Rattus norvegicus Cyct (Cytochrome c, testis-specific)

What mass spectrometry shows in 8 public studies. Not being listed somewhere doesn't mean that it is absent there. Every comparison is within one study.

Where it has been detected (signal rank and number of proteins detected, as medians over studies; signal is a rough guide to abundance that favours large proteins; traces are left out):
atrial cardiomyocytes — #51 of 4400 (1 study)
INS-1E cells — #250 of 10000 (1 study)
testis — #350 of 3000 (4 studies, 140 to 620)
Sertoli cells — #460 of 4400 (1 study)
spermatocytes — #500 of 4300 (1 study)
spermatids — #660 of 4200 (1 study)
heart — #1300 of 3200 (2 studies, 1000 to 1600)

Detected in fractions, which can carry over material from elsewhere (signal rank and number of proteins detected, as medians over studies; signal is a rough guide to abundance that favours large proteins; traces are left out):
INS-1E cells, membranes — #130 of 9300 (1 study)
INS-1E cells, nucleus — #2400 of 9300 (1 study)

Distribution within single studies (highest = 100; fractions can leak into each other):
testis 100
fractions of INS-1E cells: membranes 100, whole 52, nucleus 4, cytoplasm 1

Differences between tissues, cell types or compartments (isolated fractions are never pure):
cytoplasm vs total lysate, in Rattus norvegicus INS-1E cells: 63-fold lower (n=3)
membrane fraction vs total lysate, in Rattus norvegicus INS-1E cells: 1.6-fold higher (n=3)
nucleus vs total lysate, in Rattus norvegicus INS-1E cells: 13-fold lower (n=3)
testis vs liver, both fresh frozen, in Rattus norvegicus: quantified only in testis frozen (n=4)
testis vs kidney, in Rattus norvegicus: quantified only in testis (n=4)